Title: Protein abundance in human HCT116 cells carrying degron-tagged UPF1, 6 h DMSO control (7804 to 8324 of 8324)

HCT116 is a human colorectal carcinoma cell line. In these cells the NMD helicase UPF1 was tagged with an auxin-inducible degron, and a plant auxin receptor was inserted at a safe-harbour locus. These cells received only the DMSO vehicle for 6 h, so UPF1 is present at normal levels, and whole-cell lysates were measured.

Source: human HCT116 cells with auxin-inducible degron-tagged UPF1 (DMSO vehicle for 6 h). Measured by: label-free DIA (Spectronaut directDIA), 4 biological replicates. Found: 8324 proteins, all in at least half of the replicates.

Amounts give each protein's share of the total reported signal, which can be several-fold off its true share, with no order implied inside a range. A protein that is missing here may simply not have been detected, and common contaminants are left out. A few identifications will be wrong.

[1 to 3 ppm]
Myelin transcription factor 1 domain-containing protein (A0A0G2JS52)
Uncharacterized protein (A0A590UJ96)
Interferon-related developmental regulator 1 (A0A6Q8PHD2)
ATP-dependent translocase ABCB1 (ABCB1)
Lysosomal cobalamin transporter ABCD4 (ABCD4)
(Lyso)-N-acylphosphatidylethanolamine lipase (ABHD4)
Actin-binding LIM protein 3 (ABLIM3)
Acyl-CoA-binding domain-containing protein 7 (ACBD7)
Activin receptor type-1B (ACVR1B)
Disintegrin and metalloproteinase domain-containing protein 22 (ADAM22)
tRNA-specific adenosine deaminase 1 (ADAT1)
Uncharacterized aarF domain-containing protein kinase 5 (ADCK5)
Adenylate cyclase type 3 (ADCY3)
Adhesion G protein-coupled receptor A3 (ADGRA3)
Adhesion G-protein coupled receptor G6 (ADGRG6)
Adenylosuccinate synthetase isozyme 1 (ADSS1)
A-kinase anchor protein 10, mitochondrial (AKAP10)
A-kinase anchor protein 3 (AKAP3)
A-kinase-interacting protein 1 (AKIP1)
tRNA (carboxymethyluridine(34)-5-O)-methyltransferase ALKBH8 (ALKBH8)
Mineralization regulator ANKH (ANKH)
ANKHD1-EIF4EBP3
Ankyrin repeat and IBR domain-containing protein 1 (ANKIB1)
Ankyrin repeat domain-containing protein 49 (ANKRD49)
AP-4 complex subunit epsilon-1 (AP4E1)
AP-5 complex subunit zeta-1 (AP5Z1)
Rho GTPase-activating protein 23 (ARHGAP23)
Rho GTPase-activating protein 26 (ARHGAP26)
Rho guanine nucleotide exchange factor 28 (ARHGEF28)
Rho guanine nucleotide exchange factor 39 (ARHGEF39)
Armadillo repeat-containing protein 5 (ARMC5)
Armadillo repeat-containing protein 7 (ARMC7)
Arylsulfatase D (ARSD)
Arf-GAP with SH3 domain, ANK repeat and PH domain-containing protein 2 (ASAP2)
Ankyrin repeat and SOCS box protein 9 (ASB9)
Histone-lysine N-methyltransferase ASH1L (ASH1L)
Cyclic AMP-dependent transcription factor ATF-3 (ATF3)
Autophagy-related protein 2 homolog A (ATG2A)
Autophagy-related protein 2 homolog B (ATG2B)
Cysteine protease ATG4A (ATG4A)
Serine-protein kinase ATM (ATM)
Phospholipid-transporting ATPase VD (ATP10D)
Phospholipid-transporting ATPase IF (ATP11B)
Phospholipid-transporting ATPase IG (ATP11C)
Axin-2 (AXIN2)
Beta-1,4-galactosyltransferase 3 (B4GALT3)
Transcription regulator protein BACH1 (BACH1)
B-cell scaffold protein with ankyrin repeats (BANK1)
Bromodomain adjacent to zinc finger domain protein 2B (BAZ2B)
BBSome complex member BBS2 (BBS2)
BBSome complex member BBS7 (BBS7)
RNA 5'-monophosphate methyltransferase (BCDIN3D)
Transcription factor TFIIIB component B'' homolog (BDP1)
BRD4-interacting chromatin-remodeling complex-associated protein (BICRA)
BRD4-interacting chromatin-remodeling complex-associated protein-like (BICRAL)
Bone morphogenetic protein 8A (BMP8A)
Protein aurora borealis (BORA)
Transcription factor IIIB 50 kDa subunit (BRF2)
Bromodomain and WD repeat-containing protein 3 (BRWD3)
BTB/POZ domain-containing protein 9 (BTBD9)
Butyrophilin subfamily 2 member A1 (BTN2A1)
Protein C12orf4 (C12orf4)
C1orf116
Uncharacterized protein C2orf42 (C2orf42)
Calpain-15 (CAPN15)
Caspase recruitment domain-containing protein 10 (CARD10)
Zinc finger protein castor homolog 1 (CASZ1)
Coiled-coil domain-containing protein 28A (CCDC28A)
Protein Daple (CCDC88C)
Coiled-coil domain-containing protein 9B (CCDC9B)
Coiled-coil alpha-helical rod protein 1 (CCHCR1)
CCN family member 2 (CCN2)
G1/S-specific cyclin-E2 (CCNE2)
Cyclin-F (CCNF)
Cdc42 effector protein 3 (CDC42EP3)
Cyclin-dependent kinase 10 (CDK10)
Cyclin-dependent kinase 4 inhibitor B (CDKN2B)
Cerebellar degeneration-related protein 2-like (CDR2L)
Centromere protein J (CENPJ)
Centromere protein M (CENPM)
Centrosomal protein of 128 kDa (CEP128)
Centrosome-associated protein CEP250 (CEP250)
Centrosome-associated protein 350 (CEP350)
Centrosomal protein of 89 kDa (CEP89)
Cilia- and flagella-associated protein 410 (CFAP410)
Carbohydrate sulfotransferase 6 (CHST6)
Carbohydrate sulfotransferase 7 (CHST7)
CAP-Gly domain-containing linker protein 4 (CLIP4)
Dual specificity protein kinase CLK4 (CLK4)
Clusterin-associated protein 1 (CLUAP1)
Protein canopy homolog 4 (CNPY4)
Contactin-1 (CNTN1)
Cordon-bleu protein-like 1 (COBLL1)
Cytoplasmic polyadenylation element-binding protein 3 (CPEB3)
Ceramide-1-phosphate transfer protein (CPTP)
Cytokine receptor-like factor 1 (CRLF1)
CREB-regulated transcription coactivator 3 (CRTC3)
Beta/gamma crystallin domain-containing protein 2 (CRYBG2)
Very large A-kinase anchor protein (CRYBG3)
Chondroitin sulfate N-acetylgalactosaminyltransferase 2 (CSGALNACT2)
CBP80/20-dependent translation initiation factor (CTIF)
Ultra-long-chain fatty acid omega-hydroxylase (CYP4F22)
Disabled homolog 2-interacting protein (DAB2IP)
DDB1- and CUL4-associated factor 5 (DCAF5)
DCN1-like protein 4 (DCUN1D4)
Probable ATP-dependent RNA helicase DDX60 (DDX60)
Differentially expressed in FDCP 8 homolog (DEF8)
Protein DENND6A (DENND6A)
DEP domain-containing protein 1A (DEPDC1)
GATOR1 complex protein DEPDC5 (DEPDC5)
Diacylglycerol kinase delta (DGKD)
Dehydrogenase/reductase SDR family member 13 (DHRS13)
Short-chain dehydrogenase/reductase 3 (DHRS3)
Polyprenol dehydrogenase (DHRSX)
Disco-interacting protein 2 homolog C (DIP2C)
Cyclin-D-binding Myb-like transcription factor 1 (DMTF1)
DnaJ homolog subfamily B member 5 (DNAJB5)
DnaJ homolog subfamily C member 25 (DNAJC25)
Dedicator of cytokinesis protein 4 (DOCK4)
Transcription factor E2F8 (E2F8)
Protein-lysine N-methyltransferase EEF2KMT (EEF2KMT)
EP300-interacting inhibitor of differentiation 2 (EID2)
Eukaryotic translation initiation factor 2-alpha kinase 1 (EIF2AK1)
Embigin (EMB)
Ecto-NOX disulfide-thiol exchanger 2 (ENOX2)
Ectonucleotide pyrophosphatase/phosphodiesterase family member 1 (ENPP1)
Ectonucleotide pyrophosphatase/phosphodiesterase family member 5 (ENPP5)
Ectonucleoside triphosphate diphosphohydrolase 4 (ENTPD4)
Ectonucleoside triphosphate diphosphohydrolase 7 (ENTPD7)
Band 4.1-like protein 4B (EPB41L4B)
Ephrin type-B receptor 3 (EPHB3)
DNA excision repair protein ERCC-8 (ERCC8)
N-acetyltransferase ESCO1 (ESCO1)
Protein EURL homolog (EURL)
Exophilin-5 (EXPH5)
40-kDa huntingtin-associated protein (F8A1)
Oxaloacetate tautomerase FAHD2B, mitochondrial (FAHD2B)
Protein FAM117A (FAM117A)
Protein FAM117B (FAM117B)
Protein FAM193B (FAM193B)
Protein FAM210B, mitochondrial (FAM210B)
Protein FAM219B (FAM219B)
Leucine repeat adapter protein 25 (FAM89B)
Protein FAM98C (FAM98C)
Fanconi anemia group B protein (FANCB)
Fanconi anemia group E protein (FANCE)
Fanconi anemia group M protein (FANCM)
Protocadherin Fat 4 (FAT4)
F-box DNA helicase 1 (FBH1)
Fibulin-1 (FBLN1)
F-box/LRR-repeat protein 20 (FBXL20)
F-box only protein 44 (FBXO44)
F-box only protein 9 (FBXO9)
F-BAR and double SH3 domains protein 1 (FCHSD1)
Protein fem-1 homolog C (FEM1C)
FYVE, RhoGEF and PH domain-containing protein 6 (FGD6)
Fibroblast growth factor receptor-like 1 (FGFRL1)
Polyphosphoinositide phosphatase (FIG4)
Fibroblast growth factor receptor substrate 2 (FRS2)
Follistatin-related protein 3 (FSTL3)
Galactoside alpha-(1,2)-fucosyltransferase 1 (FUT1)
G2/M phase-specific E3 ubiquitin-protein ligase (G2E3)
Growth arrest and DNA damage-inducible protein GADD45 beta (GADD45B)
Polypeptide N-acetylgalactosaminyltransferase 10 (GALNT10)
Granule associated Rac and RHOG effector protein 1 (GARRE1)
GDP-D-glucose phosphorylase 1 (GDPGP1)
Gamma-glutamylaminecyclotransferase (GGACT)
Glucose-induced degradation protein 4 homolog (GID4)
G kinase-anchoring protein 1 (GKAP1)
Zinc finger protein GLI4 (GLI4)
N-acetylglucosamine-1-phosphotransferase subunits alpha/beta (GNPTAB)
RAB6-interacting golgin (GORAB)
G patch domain-containing protein 2-like (GPATCH2L)
Glycerol-3-phosphate dehydrogenase [NAD(+)], cytoplasmic (GPD1)
Growth factor receptor-bound protein 10 (GRB10)
General transcription factor IIH subunit 2 (GTF2H2)
Uncharacterized protein (H7C1W4)
HEAT repeat-containing protein 5A (HEATR5A)
DNA helicase B (HELB)
Hepatocyte growth factor activator serine protease (HGFAC)
Transcription factor HIVEP2 (HIVEP2)
HMG domain-containing protein 4 (HMGXB4)
Hippocalcin-like protein 4 (HPCAL4)
Intraflagellar transport protein 46 homolog (IFT46)
Intraflagellar transport protein 81 homolog (IFT81)
Intraflagellar transport protein 88 homolog (IFT88)
INO80 complex subunit D (INO80D)
Inositol hexakisphosphate kinase 1 (IP6K1)
Inositol polyphosphate multikinase (IPMK)
Actin-binding protein IPP (IPP)
Bifunctional peptidase and (3S)-lysyl hydroxylase JMJD7 (JMJD7)
KN motif and ankyrin repeat domain-containing protein 1 (KANK1)
Katanin-interacting protein (KATNIP)
Voltage-gated potassium channel subunit beta-2 (KCNAB2)
BTB/POZ domain-containing protein KCTD17 (KCTD17)
Lysine-specific demethylase 4C (KDM4C)
Protein KHNYN (KHNYN)
Transmembrane protein KIAA1109 (KIAA1109)
Kinesin-like protein KIF13A (KIF13A)
Kinesin-like protein KIFC3 (KIFC3)
Kelch-like protein 15 (KLHL15)
Kelch-like protein 20 (KLHL20)
Kelch-like protein 25 (KLHL25)
Kremen protein 2 (KREMEN2)
LINE-1 retrotransposable element ORF1 protein (L1RE1)
Laminin subunit beta-3 (LAMB3)
Linker for activation of T-cells family member 2 (LAT2)
tRNA wybutosine-synthesizing protein 4 (LCMT2)
Lysophosphatidic acid receptor 1 (LPAR1)
Leucine-rich repeats and immunoglobulin-like domains protein 2 (LRIG2)
Low-density lipoprotein receptor-related protein 6 (LRP6)
Leucine-rich repeat-containing protein 14 (LRRC14)
Volume-regulated anion channel subunit LRRC8B (LRRC8B)
Membrane-associated guanylate kinase, WW and PDZ domain-containing protein 3 (MAGI3)
Microtubule-associated protein 1A (MAP1A)
Mitogen-activated protein kinase kinase kinase 6 (MAP3K6)
C-Jun-amino-terminal kinase-interacting protein 3 (MAPK8IP3)
Meiosis regulator and mRNA stability factor 1 (MARF1)
Microtubule-associated serine/threonine-protein kinase 2 (MAST2)
Microtubule-associated serine/threonine-protein kinase 3 (MAST3)
DNA helicase MCM9 (MCM9)
Multiple C2 and transmembrane domain-containing protein 2 (MCTP2)
Methionine aminopeptidase 1D, mitochondrial (METAP1D)
Major facilitator superfamily domain-containing protein 9 (MFSD9)
Alpha-1,3-mannosyl-glycoprotein 4-beta-N-acetylglucosaminyltransferase B (MGAT4B)
Mesoderm induction early response protein 2 (MIER2)
Mesoderm induction early response protein 3 (MIER3)
Uncharacterized protein MISP3 (MISP3)
E3 ubiquitin-protein ligase makorin-3 (MKRN3)
Protein AF-10 (MLLT10)
Protein AF-17 (MLLT6)
MLX-interacting protein (MLXIP)
Carbohydrate-responsive element-binding protein (MLXIPL)
Vacuolar fusion protein MON1 homolog A (MON1A)
M-phase phosphoprotein 9 (MPHOSPH9)
55 kDa erythrocyte membrane protein (MPP1)
Major histocompatibility complex class I-related protein 1 (MR1)
Myb/SANT-like DNA-binding domain-containing protein 2 (MSANTD2)
Myb/SANT-like DNA-binding domain-containing protein 7 (MSANTD7)
DNA mismatch repair protein (MSH5-SAPCD1)
MSL3P1
Mitochondrial translation release factor in rescue (MTRFR)
Protein MTSS 2 (MTSS2)
Unconventional myosin-IXa (MYO9A)
Myogenesis-regulating glycosidase (MYORG)
Alpha/beta-tubulin-N-acetyltransferase 9 (NAT9)
Nck-associated protein 5-like (NCKAP5L)
Nuclear receptor coactivator 4 (NCOA4)
Nebulette (NEBL)
Endonuclease 8-like 3 (NEIL3)
Serine/threonine-protein kinase Nek1 (NEK1)
Neogenin (NEO1)
Peptide-N(4)-(N-acetyl-beta-glucosaminyl)asparagine amidase (NGLY1)
Ninein (NIN)
Carboxyl-terminal PDZ ligand of neuronal nitric oxide synthase protein (NOS1AP)
Oxysterols receptor LXR-beta (NR1H2)
Glucocorticoid receptor (NR3C1)
Nuclear receptor subfamily 4 group A member 2 (NR4A2)
Uridine diphosphate glucose pyrophosphatase NUDT14 (NUDT14)
Protein OSCP1 (OSCP1)
Protein kinase C and casein kinase substrate in neurons protein 1 (PACSIN1)
Paralemmin-3 (PALM3)
PAN2-PAN3 deadenylation complex catalytic subunit PAN2 (PAN2)
Membrane progestin receptor alpha (PAQR7)
Pericentrin (PCNT)
Proprotein convertase subtilisin/kexin type 9 (PCSK9)
cGMP-specific 3',5'-cyclic phosphodiesterase (PDE5A)
[Pyruvate dehydrogenase [acetyl-transferring]]-phosphatase 2, mitochondrial (PDP2)
Retrotransposon-derived protein PEG10 (PEG10)
Period circadian protein homolog 1 (PER1)
Pyroglutamyl-peptidase 1 (PGPEP1)
Pleckstrin homology-like domain family A member 3 (PHLDA3)
PH domain leucine-rich repeat-containing protein phosphatase 1 (PHLPP1)
GPI alpha-1,6-mannosyltransferase 2 (PIGV)
Phosphatidylinositol 4,5-bisphosphate 3-kinase catalytic subunit delta isoform (PIK3CD)
E3 ubiquitin-protein ligase Praja-1 (PJA1)
E3 ubiquitin-protein ligase Praja-2 (PJA2)
Polycystin-2 (PKD2)
Pleckstrin homology domain-containing family A member 3 (PLEKHA3)
Pleckstrin homology domain-containing family A member 7 (PLEKHA7)
Pleckstrin homology domain-containing family M member 1 (PLEKHM1)
Pleckstrin homology domain-containing family M member 2 (PLEKHM2)
Plexin-B1 (PLXNB1)
Plexin-D1 (PLXND1)
Polypeptide N-acetylgalactosaminyltransferase (POC1B-GALNT4)
DNA polymerase iota (POLI)
DNA polymerase kappa (POLK)
DNA polymerase lambda (POLL)
Protein phosphatase 1 regulatory subunit 14C (PPP1R14C)
Protein phosphatase 1 regulatory subunit 15B (PPP1R15B)
Serine/threonine-protein phosphatase 2B catalytic subunit gamma isoform (PPP3CC)
Protein kinase C epsilon type (PRKCE)
Protein kinase C theta type (PRKCQ)
Proline and serine-rich protein 1 (PROSER1)
Paired mesoderm homeobox protein 2 (PRRX2)
Tyrosine-protein phosphatase non-receptor type 18 (PTPN18)
Coiled-coil domain-containing protein R3HCC1L (R3HCC1L)
R3H domain-containing protein 2 (R3HDM2)
R3H domain-containing protein 4 (R3HDM4)
Rab11 family-interacting protein 2 (RAB11FIP2)
Ras-related protein Rab-28 (RAB28)
Guanine nucleotide exchange factor for Rab-3A (RAB3IL1)
Rap guanine nucleotide exchange factor 2 (RAPGEF2)
RasGAP-activating-like protein 1 (RASAL1)
Probable RNA-binding protein 18 (RBM18)
Receptor expression-enhancing protein 1 (REEP1)
Beta-1,3-N-acetylglucosaminyltransferase radical fringe (RFNG)
DNA-binding protein RFX7 (RFX7)
Regulatory factor X-associated protein (RFXAP)
Rho-related GTP-binding protein RhoQ (RHOQ)
Ras and Rab interactor 3 (RIN3)
Regulator of microtubule dynamics protein 2 (RMDN2)
E3 ubiquitin-protein transferase RMND5B (RMND5B)
2-5A-dependent ribonuclease (RNASEL)
E3 ubiquitin-protein ligase RNF168 (RNF168)
E3 ubiquitin-protein ligase RNF216 (RNF216)
Roundabout homolog 3 (ROBO3)
Ribosomal protein S6 kinase beta-2 (RPS6KB2)
RNA pseudouridylate synthase domain-containing protein 1 (RPUSD1)
Regulator of telomere elongation helicase 1 (RTEL1)
Ribitol-5-phosphate xylosyltransferase 1 (RXYLT1)
Protein Smaug homolog 1 (SAMD4A)
Sterile alpha motif domain-containing protein 9 (SAMD9)
DNA-binding protein SATB2 (SATB2)
Sodium channel modifier 1 (SCNM1)
Secernin-3 (SCRN3)
Semaphorin-4B (SEMA4B)
Sentrin-specific protease 7 (SENP7)
Secretion-regulating guanine nucleotide exchange factor (SERGEF)
SERTA domain-containing protein 2 (SERTAD2)
Swi5-dependent recombination DNA repair protein 1 homolog (SFR1)
Shugoshin 1 (SGO1)
SH2 domain-containing protein 5 (SH2D5)
SH3 domain-binding glutamic acid-rich-like protein 2 (SH3BGRL2)
E3 ubiquitin-protein ligase SHPRH (SHPRH)
Signal-induced proliferation-associated 1-like protein 2 (SIPA1L2)
Mitochondrial glycine transporter (SLC25A38)
Sulfate transporter (SLC26A2)
Solute carrier family 26 member 6 (SLC26A6)
Solute carrier family 35 member C2 (SLC35C2)
Large neutral amino acids transporter small subunit 4 (SLC43A2)
Sodium-dependent neutral amino acid transporter SLC6A17 (SLC6A17)
SMC5-SMC6 complex localization factor protein 2 (SLF2)
Structure-specific endonuclease subunit SLX4 (SLX4)
Protein SLX4IP (SLX4IP)
Single-strand selective monofunctional uracil DNA glycosylase (SMUG1)
Zinc finger protein SNAI1 (SNAI1)
Sorting nexin-10 (SNX10)
Sorting nexin-16 (SNX16)
Spatacsin (SPG11)
Spindle and centriole-associated protein 1 (SPICE1)
DNA repair-scaffolding protein (SPIDR)
SREBP regulating gene protein (SPRING1)
Protein phosphatase Slingshot homolog 2 (SSH2)
Suppressor of tumorigenicity 7 protein (ST7)
StAR-related lipid transfer protein 5 (STARD5)
Stanniocalcin-2 (STC2)
Serine/threonine-protein kinase 17B (STK17B)
Striatin-interacting protein 2 (STRIP2)
Syntaxin-binding protein 5 (STXBP5)
DNA repair protein SWI5 homolog (SWI5)
Transcriptional adapter 2-alpha (TADA2A)
Transcription initiation factor TFIID subunit 11 (TAF11)
Transcription initiation factor TFIID subunit 4B (TAF4B)
TBC1 domain family member 12 (TBC1D12)
TBC1 domain family member 13 (TBC1D13)
TBC1 domain family member 14 (TBC1D14)
TBC1 domain family member 2B (TBC1D2B)
TBC1 domain family member 8 (TBC1D8)
TBC domain-containing protein kinase-like protein (TBCK)
Trichoplein keratin filament-binding protein (TCHP)
T-complex protein 11-like protein 1 (TCP11L1)
Tectonin beta-propeller repeat-containing protein 2 (TECPR2)
Tubulin epsilon and delta complex protein 2 (TEDC2)
Methylcytosine dioxygenase TET2 (TET2)
Transcription factor Dp-2 (TFDP2)
dTDP-D-glucose 4,6-dehydratase (TGDS)
THAP domain-containing protein 1 (THAP1)
THAP domain-containing protein 3 (THAP3)
Protein THEMIS2 (THEMIS2)
TIR domain-containing adapter molecule 1 (TICAM1)
Tigger transposable element-derived protein 5 (TIGD5)
TERF1-interacting nuclear factor 2 (TINF2)
TM2 domain-containing protein 1 (TM2D1)
Transmembrane and coiled-coil domains protein 1 (TMCC1)
Transmembrane and coiled-coil domain-containing protein 4 (TMCO4)
Endosomal/lysosomal proton channel TMEM175 (TMEM175)
Transmembrane protein 185B (TMEM185B)
Transmembrane protein 231 (TMEM231)
Transmembrane protein 40 (TMEM40)
Transmembrane protein with metallophosphoesterase domain (TMPPE)
Tumor necrosis factor alpha-induced protein 8-like protein 1 (TNFAIP8L1)
Tumor necrosis factor receptor superfamily member 21 (TNFRSF21)
Trinucleotide repeat-containing gene 6C protein (TNRC6C)
Protein Tob1 (TOB1)
Tubulin polymerization-promoting protein (TPPP)
Trafficking protein particle complex subunit 6A (TRAPPC6A)
tRNA (cytosine(38)-C(5))-methyltransferase (TRDMT1)
E3 ubiquitin-protein ligase TRIM7 (TRIM7)
TMF-regulated nuclear protein 1 (TRNP1)
Tastin (TROAP)
Transient receptor potential cation channel subfamily M member 7 (TRPM7)
Tetraspanin-31 (TSPAN31)
Thiosulfate sulfurtransferase/rhodanese-like domain-containing protein 2 (TSTD2)
Tetratricopeptide repeat protein 39B (TTC39B)
Tubulin--tyrosine ligase (TTL)
Tubulin delta chain (TUBD1)
Tuftelin (TUFT1)
Terminal uridylyltransferase 4 (TUT4)
UBX domain-containing protein 2B (UBXN2B)
Protein unc-13 homolog D (UNC13D)
Uridine phosphorylase 1 (UPP1)
UROS
Ubiquitin carboxyl-terminal hydrolase 20 (USP20)
Ubiquitin carboxyl-terminal hydrolase 31 (USP31)
Ubiquitin carboxyl-terminal hydrolase 37 (USP37)
Uronyl 2-sulfotransferase (UST)
Vasorin (VASN)
Protein N-lysine methyltransferase METTL21D (VCPKMT)
Neurosecretory protein VGF (VGF)
von Willebrand factor D and EGF domain-containing protein (VWDE)
GATOR2 complex protein WDR24 (WDR24)
WD repeat domain phosphoinositide-interacting protein 4 (WDR45)
WD repeat-containing protein 47 (WDR47)
WASP homolog-associated protein with actin, membranes and microtubules (WHAMM)
STK19 (WHR1)
Wilms tumor protein 1-interacting protein (WTIP)
Carbohydrate deacetylase (YDJC)
Probable splicing factor YJU2B (YJU2B)
E3 SUMO-protein ligase ZBED1 (ZBED1)
ZBED8
Zinc finger and BTB domain-containing protein 17 (ZBTB17)
Zinc finger and BTB domain-containing protein 4 (ZBTB4)
Zinc finger and BTB domain-containing protein 5 (ZBTB5)
Zinc finger and BTB domain-containing protein 8A (ZBTB8A)
Zinc finger CCHC domain-containing protein 14 (ZCCHC14)
Palmitoyltransferase ZDHHC8 (ZDHHC8)
Zinc finger protein ZFPM1 (ZFPM1)
Zinc finger protein 121 (ZNF121)
Zinc finger protein 142 (ZNF142)
Zinc finger protein 263 (ZNF263)
Zinc finger protein 273 (ZNF273)
Neurotrophin receptor-interacting factor homolog (ZNF274)
Zinc finger protein 3 (ZNF3)
Zinc finger protein 367 (ZNF367)
Zinc finger protein 407 (ZNF407)
Zinc finger protein 408 (ZNF408)
Zinc finger protein 417 (ZNF417)
Zinc finger protein 483 (ZNF483)
Zinc finger protein 503 (ZNF503)
Zinc finger protein 557 (ZNF557)
Zinc finger protein 618 (ZNF618)
Zinc finger protein 646 (ZNF646)
Zinc finger protein 654 (ZNF654)
Zinc finger protein 672 (ZNF672)
Zinc finger protein 691 (ZNF691)
Zinc finger protein 701 (ZNF701)
Zinc finger protein 771 (ZNF771)
Zinc finger protein 776 (ZNF776)
Zinc finger protein 791 (ZNF791)
Zinc finger protein 845 (ZNF845)
E3 ubiquitin-protein ligase ZNRF1 (ZNRF1)
Uncharacterized protein ZSWIM9 (ZSWIM9)
Zinc finger-containing ubiquitin peptidase 1 (ZUP1)
Protein zyg-11 homolog B (ZYG11B)

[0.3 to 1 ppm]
Ankyrin repeat domain-containing protein 16 (ANKRD16)
Ankyrin repeat and SAM domain-containing protein 6 (ANKS6)
Anoctamin-8 (ANO8)
AP-5 complex subunit sigma-1 (AP5S1)
Atlastin-1 (ATL1)
Calcium/calmodulin-dependent protein kinase kinase 1 (CAMKK1)
Caspase-10 (CASP10)
Cyclin-dependent kinase 4 inhibitor D (CDKN2D)
Centrosomal protein of 112 kDa (CEP112)
Centrosomal protein of 120 kDa (CEP120)
Contactin-associated protein-like 3 (CNTNAP3)
Cullin-9 (CUL9)
DENN domain-containing protein 1A (DENND1A)
Transcription factor E2F7 (E2F7)
ETS-related transcription factor Elf-3 (ELF3)
Fatty-acid amide hydrolase 2 (FAAH2)
Forkhead box protein O1 (FOXO1)
G patch domain-containing protein 3 (GPATCH3)
Headcase protein homolog (HECA)
Homologous recombination OB-fold protein (HROB)
Interferon-induced helicase C domain-containing protein 1 (IFIH1)
Intraflagellar transport protein 43 homolog (IFT43)
Josephin-1 (JOSD1)
Inactive histone-lysine N-methyltransferase 2E (KMT2E)
Kinase suppressor of Ras 1 (KSR1)
Dual specificity mitogen-activated protein kinase kinase 5 (MAP2K5)
Membrane-bound glycerophospholipid O-acyltransferase 2 (MBOAT2)
Guanine nucleotide exchange factor DBS (MCF2L)
Nephrocystin-4 (NPHP4)
Nuclear receptor-binding protein 2 (NRBP2)
cGMP-inhibited 3',5'-cyclic phosphodiesterase 3B (PDE3B)
PMS1 protein homolog 1 (PMS1)
Protein phosphatase 1 regulatory subunit 12B (PPP1R12B)
Rap guanine nucleotide exchange factor 1 (RAPGEF1)
Rap guanine nucleotide exchange factor 5 (RAPGEF5)
Retinoblastoma-like protein 2 (RBL2)
Regulator of G-protein signaling 12 (RGS12)
RWD domain-containing protein 2A (RWDD2A)
SAM and SH3 domain-containing protein 1 (SASH1)
Epidermal retinol dehydrogenase 2 (SDR16C5)
Synapsin-2 (SYN2)
Tafazzin family protein (TAZ)
Telomerase protein component 1 (TEP1)
Transmembrane and coiled-coil domain-containing protein 3 (TMCO3)
Transmembrane protein 62 (TMEM62)
Activated CDC42 kinase 1 (TNK2)
Thiamine pyrophosphokinase 1 (TPK1)
E3 ubiquitin ligase TRAF3IP2 (TRAF3IP2)
Trafficking kinesin-binding protein 2 (TRAK2)
Serine/threonine-protein kinase ULK1 (ULK1)
WD repeat and FYVE domain-containing protein 3 (WDFY3)
Zinc finger and BTB domain-containing protein 44 (ZBTB44)
Zinc finger protein 62 homolog (ZFP62)
Zinc finger FYVE domain-containing protein 1 (ZFYVE1)
Zinc finger protein 14 (ZNF14)
Zinc finger protein 431 (ZNF431)